**Cavia porcellus Uncharacterized protein (CCT6A)**

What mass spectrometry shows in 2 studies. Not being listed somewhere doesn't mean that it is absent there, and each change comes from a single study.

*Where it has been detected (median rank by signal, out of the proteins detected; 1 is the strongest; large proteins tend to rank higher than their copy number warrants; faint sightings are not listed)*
retina [#270 of 6600 (1 study)]
choroid [#440 of 6700 (1 study)]
sclera [#490 of 6100 (1 study)]
cochlea [#300 of 1300 (1 study)]